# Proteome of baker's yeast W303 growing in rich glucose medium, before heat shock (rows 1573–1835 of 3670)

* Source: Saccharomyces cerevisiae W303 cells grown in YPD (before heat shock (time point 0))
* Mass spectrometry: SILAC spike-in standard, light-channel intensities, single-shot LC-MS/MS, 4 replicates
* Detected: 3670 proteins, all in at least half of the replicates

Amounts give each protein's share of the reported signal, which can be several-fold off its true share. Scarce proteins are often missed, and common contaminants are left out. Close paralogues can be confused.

| Gene | Protein name | Abundance (ppm) | Seen in |
| --- | --- | --- | --- |
| SUB1 | RNA polymerase II transcriptional coactivator SUB1 | 28 | 4/4 |
| CAF16 | CCR4-associated factor 16 | 28 | 4/4 |
| RQT4 | RQC trigger complex subunit RQT4 | 28 | 4/4 |
| QNS1 | Glutamine-dependent NAD(+) synthetase | 28 | 4/4 |
| PRM15 | Phosphoribomutase | 27 | 4/4 |
| SLK19 | Kinetochore protein SLK19 | 27 | 4/4 |
| BUD3 | Bud site selection protein 3 | 27 | 4/4 |
| IQG1 | Ras GTPase-activating-like protein IQG1 | 27 | 4/4 |
| MHP1 | MAP-homologous protein 1 | 27 | 4/4 |
| YBR085C-A | Uncharacterized protein YBR085C-A | 27 | 4/4 |
| CCR4 | CCR4-Not complex 3'-5'-exoribonuclease subunit Ccr4 | 27 | 4/4 |
| VTC5 | Vacuole transporter chaperone complex subunit 5 | 27 | 4/4 |
| YMC1 | Mitochondrial glycine transporter YMC1 | 27 | 4/4 |
| SMD2 | Small nuclear ribonucleoprotein Sm D2 | 27 | 4/4 |
| CEX1 | Cytoplasmic export protein 1 | 27 | 4/4 |
| GIS2 | Zinc finger protein GIS2 | 27 | 4/4 |
| UBX4 | UBX domain-containing protein 4 | 27 | 4/4 |
| MCM5 | Minichromosome maintenance protein 5 | 27 | 4/4 |
| MRS6 | Rab proteins geranylgeranyltransferase component A | 27 | 4/4 |
| PSG1 | PMA1 stabilization in the Golgi protein 1 | 27 | 4/4 |
| ARO10 | Transaminated amino acid decarboxylase | 27 | 4/4 |
| RBG1 | Ribosome-interacting GTPase 1 | 27 | 4/4 |
| GEA2 | ARF guanine-nucleotide exchange factor 2 | 27 | 4/4 |
| SFB2 | SED5-binding protein 2 | 27 | 4/4 |
| MET14 | Adenylyl-sulfate kinase | 27 | 4/4 |
| BEM2 | GTPase-activating protein BEM2/IPL2 | 27 | 4/4 |
| GLO1 | Glyoxalase I | 26 | 4/4 |
| URB2 | Nucleolar pre-ribosomal-associated protein 2 | 26 | 4/4 |
| GLC7 | Serine/threonine-protein phosphatase PP1-2 | 26 | 4/4 |
| FIP1 | Pre-mRNA polyadenylation factor FIP1 | 26 | 4/4 |
| GPA1 | Guanine nucleotide-binding protein alpha-1 subunit | 26 | 4/4 |
| ATP19 | ATP synthase subunit K, mitochondrial | 26 | 4/4 |
| VHR1 | Transcription factor VHR1 | 26 | 4/4 |
| SPT15 | TATA-box-binding protein | 26 | 4/4 |
| YMR295C | Uncharacterized protein YMR295C | 26 | 4/4 |
| RPL36A | Large ribosomal subunit protein eL36A | 26 | 4/4 |
| HOS3 | Histone deacetylase HOS3 | 26 | 4/4 |
| PBR1 | Uncharacterized oxidoreductase YNL181W | 26 | 4/4 |
| FCY2 | Purine-cytosine permease FCY2 | 26 | 4/4 |
| PTK2 | Serine/threonine-protein kinase PTK2/STK2 | 26 | 4/4 |
| GBP2 | Serine/arginine (SR)-type shuttling mRNA binding protein GBP2 | 26 | 4/4 |
| MCK1 | Protein kinase MCK1 | 26 | 4/4 |
| DAS2 | Putative uridine kinase DAS2 | 26 | 4/4 |
| NAB6 | RNA-binding protein NAB6 | 26 | 4/4 |
| PCT1 | Choline-phosphate cytidylyltransferase | 26 | 4/4 |
| LCB2 | Serine palmitoyltransferase 2 | 26 | 4/4 |
| MFT1 | THO complex subunit MFT1 | 26 | 4/4 |
| PAP1 | Poly(A) polymerase | 26 | 4/4 |
| PPE1 | Protein phosphatase methylesterase 1 | 26 | 4/4 |
| RIB4 | 6,7-dimethyl-8-ribityllumazine synthase | 26 | 4/4 |
| RRT2 | Diphthine methyltransferase | 26 | 4/4 |
| HRB1 | Serine/arginine (SR)-type shuttling mRNA binding protein HRB1 | 26 | 4/4 |
| SAP190 | SIT4-associating protein SAP190 | 26 | 4/4 |
| RAD27 | Flap endonuclease 1 | 26 | 4/4 |
| PRP6 | Pre-mRNA-splicing factor 6 | 26 | 4/4 |
| PEP8 | Carboxypeptidase Y-deficient protein 8 | 26 | 4/4 |
| MRP51 | Small ribosomal subunit protein bS1m | 26 | 4/4 |
| DIA4 | Serine--tRNA ligase, mitochondrial | 26 | 4/4 |
| PAR32 | Protein PAR32 | 26 | 4/4 |
| PGA2 | Processing of GAS1 and ALP protein 2 | 25 | 4/4 |
| NOP15 | Ribosome biogenesis protein 15 | 25 | 4/4 |
| CCA1 | CCA tRNA nucleotidyltransferase, mitochondrial | 25 | 4/4 |
| RAD30 | DNA polymerase eta | 25 | 4/4 |
| RTK1 | Probable serine/threonine-protein kinase RTK1 | 25 | 4/4 |
| SDH7 | Succinate dehydrogenase assembly factor 3, mitochondrial | 25 | 4/4 |
| RTT102 | Regulator of Ty1 transposition protein 102 | 25 | 4/4 |
| NUP188 | Nucleoporin NUP188 | 25 | 4/4 |
| BUR6 | Negative cofactor 2 complex subunit alpha | 25 | 4/4 |
| ARA2 | D-arabinose 1-dehydrogenase | 25 | 4/4 |
| ECM15 | UPF0045 protein ECM15 | 25 | 4/4 |
| UTP5 | U3 small nucleolar RNA-associated protein 5 | 25 | 4/4 |
| DRS2 | Phospholipid-transporting ATPase DRS2 | 25 | 4/4 |
| GAS3 | Probable 1,3-beta-glucanosyltransferase GAS3 | 25 | 4/4 |
| DDI1 | DNA damage-inducible protein 1 | 25 | 4/4 |
| LTP1 | Low molecular weight phosphotyrosine protein phosphatase | 25 | 4/4 |
| GGA1 | ADP-ribosylation factor-binding protein GGA1 | 25 | 4/4 |
| ALG2 | Alpha-1,3/1,6-mannosyltransferase ALG2 | 25 | 4/4 |
| RTT103 | Regulator of Ty1 transposition protein 103 | 25 | 4/4 |
| RSM7 | Small ribosomal subunit protein uS7m | 25 | 4/4 |
| YIL108W | Putative zinc metalloproteinase YIL108W | 25 | 4/4 |
| GND2 | 6-phosphogluconate dehydrogenase, decarboxylating 2 | 25 | 4/4 |
| SUM1 | Suppressor of mar1-1 protein | 25 | 4/4 |
| MSC3 | Meiotic sister-chromatid recombination protein 3 | 25 | 4/4 |
| CST6 | ATF/CREB activator 2 | 25 | 4/4 |
| SRB4 | Mediator of RNA polymerase II transcription subunit 17 | 25 | 4/4 |
| RUD3 | GRIP domain-containing protein RUD3 | 24 | 4/4 |
| COX5A | Cytochrome c oxidase subunit 5A, mitochondrial | 24 | 4/4 |
| MST1 | Threonine--tRNA ligase, mitochondrial | 24 | 4/4 |
| SHB17 | Sedoheptulose 1,7-bisphosphatase | 24 | 4/4 |
| PHO3 | Constitutive acid phosphatase | 24 | 4/4 |
| IRC5 | Uncharacterized ATP-dependent helicase IRC5 | 24 | 4/4 |
| PMT2 | Dolichyl-phosphate-mannose--protein mannosyltransferase 2 | 24 | 4/4 |
| SMY1 | Kinesin-related protein SMY1 | 24 | 4/4 |
| GCV3 | Glycine cleavage system H protein, mitochondrial | 24 | 4/4 |
| HPM1 | Histidine protein methyltransferase 1 | 24 | 4/4 |
| ABF1 | ARS-binding factor 1 | 24 | 4/4 |
| THR1 | Homoserine kinase | 24 | 4/4 |
| TIM13 | Mitochondrial import inner membrane translocase subunit TIM13 | 24 | 4/4 |
| MRPL11 | Large ribosomal subunit protein uL10m | 24 | 4/4 |
| CEG1 | mRNA-capping enzyme subunit alpha | 24 | 4/4 |
| ARD1 | N-terminal acetyltransferase A complex catalytic subunit ARD1 | 24 | 4/4 |
| CAP1 | F-actin-capping protein subunit alpha | 24 | 4/4 |
| UTP18 | U3 small nucleolar RNA-associated protein 18 | 24 | 4/4 |
| RPA14 | DNA-directed RNA polymerase I subunit RPA14 | 24 | 4/4 |
| RSM25 | Small ribosomal subunit protein mS23 | 24 | 4/4 |
| MPM1 | Mitochondrial peculiar membrane protein 1 | 24 | 4/4 |
| RRP7 | Ribosomal RNA-processing protein 7 | 24 | 4/4 |
| RGD2 | Rho-GTPase-activating protein RGD2 | 24 | 4/4 |
| IML2 | Inclusion body clearance protein IML2 | 24 | 4/4 |
| PMC1 | Calcium-transporting ATPase 2 | 24 | 4/4 |
| DBP8 | ATP-dependent RNA helicase DBP8 | 24 | 4/4 |
| RDL2 | Thiosulfate sulfurtransferase RDL2, mitochondrial | 24 | 4/4 |
| NNR2 | ATP-dependent (S)-NAD(P)H-hydrate dehydratase | 24 | 4/4 |
| VRP1 | Verprolin | 24 | 4/4 |
| SNC1 | Synaptobrevin homolog 1 | 23 | 4/4 |
| GTB1 | Glucosidase 2 subunit beta | 23 | 4/4 |
| STU2 | Protein STU2 | 23 | 4/4 |
| SUA7 | Transcription initiation factor IIB | 23 | 4/4 |
| HIS6 | 1-(5-phosphoribosyl)-5-[(5-phosphoribosylamino)methylideneamino] imidazole-4-carboxamide isomerase | 23 | 4/4 |
| RPO41 | DNA-directed RNA polymerase, mitochondrial | 23 | 4/4 |
| FSH3 | Family of serine hydrolases 3 | 23 | 4/4 |
| BNA5 | Kynureninase | 23 | 4/4 |
| LSM2 | LSM complex subunit LSM2 | 23 | 4/4 |
| CBP4 | Assembly factor CBP4 | 23 | 4/4 |
| VPS17 | Vacuolar protein sorting-associated protein 17 | 23 | 4/4 |
| SEC22 | Protein transport protein SEC22 | 23 | 4/4 |
| REF2 | RNA end formation protein 2 | 23 | 4/4 |
| MPD1 | Protein disulfide-isomerase MPD1 | 23 | 4/4 |
| NUP84 | Nucleoporin NUP84 | 23 | 4/4 |
| BUD23 | 18S rRNA (guanine(1575)-N(7))-methyltransferase | 23 | 4/4 |
| DUG2 | Probable di- and tripeptidase DUG2 | 23 | 4/4 |
| IGO1 | mRNA stability protein IGO1 | 23 | 4/4 |
| ENT5 | Epsin-5 | 23 | 4/4 |
| UTP21 | U3 small nucleolar RNA-associated protein 21 | 23 | 4/4 |
| MRP13 | Small ribosomal subunit protein mS27 | 23 | 4/4 |
| GSY2 | Glycogen [starch] synthase isoform 2 | 23 | 4/4 |
| TRL1 | tRNA ligase | 23 | 4/4 |
| CHO2 | Phosphatidylethanolamine N-methyltransferase | 23 | 4/4 |
| OSH7 | Oxysterol-binding protein homolog 7 | 23 | 4/4 |
| YAT1 | Putative mitochondrial carnitine O-acetyltransferase | 23 | 4/4 |
| MAS1 | Mitochondrial-processing peptidase subunit beta | 23 | 4/4 |
| TRM5 | tRNA (guanine(37)-N(1))-methyltransferase | 23 | 4/4 |
| MCM3 | DNA replication licensing factor MCM3 | 23 | 4/4 |
| SED5 | Integral membrane protein SED5 | 23 | 4/4 |
| SEC8 | Exocyst complex component SEC8 | 23 | 4/4 |
| COX13 | Cytochrome c oxidase subunit 13, mitochondrial | 23 | 4/4 |
| NMD2 | Nonsense-mediated mRNA decay protein 2 | 23 | 4/4 |
| GCD7 | Translation initiation factor eIF2B subunit beta | 22 | 4/4 |
| HSE1 | Class E vacuolar protein-sorting machinery protein HSE1 | 22 | 4/4 |
| TBF1 | Protein TBF1 | 22 | 4/4 |
| GPD2 | Glycerol-3-phosphate dehydrogenase [NAD(+)] 2, mitochondrial | 22 | 4/4 |
| FMP33 | Mitochondrial membrane protein FMP33 | 22 | 4/4 |
| OST3 | Dolichyl-diphosphooligosaccharide--protein glycosyltransferase subunit 3 | 22 | 4/4 |
| MSS2 | Protein MSS2, mitochondrial | 22 | 4/4 |
| DPH5 | Diphthine methyl ester synthase | 22 | 4/4 |
| YDR381C-A | Uncharacterized mitochondrial outer membrane protein YDR381C-A | 22 | 4/4 |
| FMP27 | Protein FMP27, mitochondrial | 22 | 4/4 |
| PRS2 | Ribose-phosphate pyrophosphokinase 2 | 22 | 4/4 |
| RSA3 | Ribosome assembly protein 3 | 22 | 4/4 |
| THI20 | Hydroxymethylpyrimidine/phosphomethylpyrimidine kinase THI20 | 22 | 4/4 |
| HAT1 | Histone acetyltransferase type B catalytic subunit | 22 | 4/4 |
| RPL37B | Large ribosomal subunit protein eL37B | 22 | 4/4 |
| TUP1 | General transcriptional corepressor TUP1 | 22 | 4/4 |
| ALE1 | Lysophospholipid acyltransferase | 22 | 4/4 |
| POM33 | Pore membrane protein of 33 kDa | 22 | 4/4 |
| ALG12 | Dol-P-Man:Man(7)GlcNAc(2)-PP-Dol alpha-1,6-mannosyltransferase | 22 | 4/4 |
| LSG1 | Large subunit GTPase 1 | 22 | 4/4 |
| NSG1 | Protein NSG1 | 22 | 4/4 |
| STT3 | Dolichyl-diphosphooligosaccharide--protein glycosyltransferase subunit STT3 | 22 | 4/4 |
| UTP15 | U3 small nucleolar RNA-associated protein 15 | 22 | 4/4 |
| LIP5 | Lipoyl synthase, mitochondrial | 22 | 4/4 |
| NSA1 | Ribosome biogenesis protein NSA1 | 22 | 4/4 |
| MRPL24 | Large ribosomal subunit protein bL28m | 22 | 4/4 |
| MRX12 | MIOREX complex component 12 | 22 | 4/4 |
| HXT3 | Low-affinity glucose transporter HXT3 | 22 | 4/4 |
| RPO26 | DNA-directed RNA polymerases I, II, and III subunit RPABC2 | 22 | 4/4 |
| RMD9 | RNA-binding protein RMD9, mitochondrial | 22 | 4/4 |
| SPC3 | Signal peptidase complex subunit 3 | 22 | 4/4 |
| TMT1 | Trans-aconitate 3-methyltransferase | 22 | 4/4 |
| COG5 | Conserved oligomeric Golgi complex subunit 5 | 22 | 4/4 |
| BOS1 | Protein transport protein BOS1 | 22 | 4/4 |
| ARE2 | Sterol O-acyltransferase 2 | 21 | 4/4 |
| RQC1 | Ribosome quality control complex subunit 1 | 21 | 4/4 |
| MSN5 | Protein MSN5 | 21 | 4/4 |
| UTR4 | Enolase-phosphatase E1 | 21 | 4/4 |
| VTA1 | Vacuolar protein sorting-associated protein VTA1 | 21 | 4/4 |
| TCD1 | tRNA threonylcarbamoyladenosine dehydratase 1 | 21 | 4/4 |
| MEX67 | mRNA export factor MEX67 | 21 | 4/4 |
| IRC24 | Benzil reductase ((S)-benzoin forming) IRC24 | 21 | 4/4 |
| TFB2 | General transcription and DNA repair factor IIH subunit TFB2 | 21 | 4/4 |
| YPP1 | Cargo-transport protein YPP1 | 21 | 4/4 |
| SKP2 | F-box protein SKP2 | 21 | 2/4 |
| YBL028C | UPF0642 protein YBL028C | 21 | 4/4 |
| SOL3 | 6-phosphogluconolactonase 3 | 21 | 4/4 |
| CGR1 | rRNA-processing protein CGR1 | 21 | 4/4 |
| FMP10 | Uncharacterized mitochondrial membrane protein FMP10 | 21 | 4/4 |
| APE4 | Aspartyl aminopeptidase 4 | 21 | 4/4 |
| COX5B | Cytochrome c oxidase subunit 5B, mitochondrial | 21 | 4/4 |
| GCD2 | Translation initiation factor eIF2B subunit delta | 21 | 4/4 |
| PET123 | Small ribosomal subunit protein mS26 | 21 | 4/4 |
| EFM4 | Protein-lysine N-methyltransferase EFM4 | 21 | 4/4 |
| JSN1 | Protein JSN1 | 21 | 4/4 |
| RPB11 | DNA-directed RNA polymerase II subunit RPB11 | 21 | 4/4 |
| HRK1 | Serine/threonine-protein kinase HRK1 | 21 | 4/4 |
| APL5 | AP-3 complex subunit delta | 21 | 4/4 |
| CAP2 | F-actin-capping protein subunit beta | 21 | 4/4 |
| VHS2 | Protein VHS2 | 21 | 4/4 |
| RSM22 | Ribosome assembly protein RSM22, mitochondrial | 21 | 4/4 |
| RHO5 | GTP-binding protein RHO5 | 21 | 4/4 |
| KSS1 | Mitogen-activated protein kinase KSS1 | 21 | 4/4 |
| GOS1 | Golgi SNAP receptor complex member 1 | 21 | 4/4 |
| ERG7 | Lanosterol synthase ERG7 | 21 | 4/4 |
| ECM14 | Inactive metallocarboxypeptidase ECM14 | 21 | 4/4 |
| REI1 | Cytoplasmic 60S subunit biogenesis factor REI1 | 21 | 4/4 |
| VPS33 | Vacuolar protein sorting-associated protein 33 | 21 | 4/4 |
| VTI1 | t-SNARE VTI1 | 21 | 4/4 |
| ECM4 | Glutathione S-transferase omega-like 2 | 21 | 4/4 |
| TUB1 | Tubulin alpha-1 chain | 21 | 4/4 |
| MON2 | Protein MON2 | 21 | 4/4 |
| REX4 | RNA exonuclease 4 | 21 | 4/4 |
| ARF3 | ADP-ribosylation factor 3 | 21 | 4/4 |
| YLR225C | Uncharacterized SVF1-like protein YLR225C | 21 | 4/4 |
| SCM4 | Protein SCM4 | 21 | 4/4 |
| CTS1 | Endochitinase | 21 | 4/4 |
| SIS2 | Phosphopantothenoylcysteine decarboxylase subunit SIS2 | 21 | 4/4 |
| NUP120 | Nucleoporin NUP120 | 20 | 4/4 |
| TMA17 | Translation machinery-associated protein 17 | 20 | 4/4 |
| BOI2 | BEM1-interacting protein 2 | 20 | 4/4 |
| ARO9 | Aromatic amino acid aminotransferase 2 | 20 | 4/4 |
| MNN5 | Alpha-1,2-mannosyltransferase MNN5 | 20 | 4/4 |
| AFG3 | Mitochondrial inner membrane m-AAA protease component YTA10 | 20 | 4/4 |
| SEC9 | Protein transport protein SEC9 | 20 | 4/4 |
| ROK1 | ATP-dependent RNA helicase ROK1 | 20 | 4/4 |
| DCG1 | Protein DCG1 | 20 | 4/4 |
| RTC3 | Restriction of telomere capping protein 3 | 20 | 4/4 |
| AIM29 | Altered inheritance rate of mitochondria protein 29 | 20 | 4/4 |
| SNX4 | Sorting nexin-4 | 20 | 4/4 |
| DBF2 | Cell cycle protein kinase DBF2 | 20 | 4/4 |
| RPC19 | DNA-directed RNA polymerases I and III subunit RPAC2 | 20 | 4/4 |
| CHD1 | Chromo domain-containing protein 1 | 20 | 4/4 |
| BMT5 | 25S rRNA (uridine(2634)-N(3))-methyltransferase | 20 | 4/4 |
| ATP15 | ATP synthase subunit epsilon, mitochondrial | 20 | 4/4 |
| SNF4 | 5'-AMP-activated protein kinase subunit gamma | 20 | 4/4 |
| PMT4 | Dolichyl-phosphate-mannose--protein mannosyltransferase 4 | 20 | 4/4 |
| UBC7 | Ubiquitin-conjugating enzyme E2 7 | 20 | 4/4 |
| LUC7 | Protein LUC7 | 20 | 4/4 |
| HAT2 | Histone acetyltransferase type B subunit 2 | 20 | 4/4 |
| MED2 | Mediator of RNA polymerase II transcription subunit 2 | 20 | 4/4 |
| LHP1 | La protein homolog | 20 | 4/4 |
| EFR3 | Protein EFR3 | 20 | 4/4 |
| NAB2 | Nuclear polyadenylated RNA-binding protein NAB2 | 19 | 4/4 |
| RAT1 | 5'-3' exoribonuclease 2 | 19 | 4/4 |
| SPB4 | ATP-dependent rRNA helicase SPB4 | 19 | 4/4 |
| NAM7 | ATP-dependent helicase NAM7 | 19 | 4/4 |
| OSM1 | Fumarate reductase 2 | 19 | 4/4 |
| PDR17 | Phosphatidylinositol transfer protein PDR17 | 19 | 4/4 |
| FZF1 | Zinc finger protein FZF1 | 19 | 4/4 |
| SSD1 | Protein SSD1 | 19 | 4/4 |
| MNN9 | Mannan polymerase complexes subunit MNN9 | 19 | 4/4 |
| NOP19 | Nucleolar protein 19 | 19 | 4/4 |
| LCP5 | U3 small nucleolar ribonucleoprotein protein LCP5 | 19 | 4/4 |
| YGL039W | Putative uncharacterized oxidoreductase YGL039W | 19 | 4/4 |
| BIM1 | Protein BIM1 | 19 | 4/4 |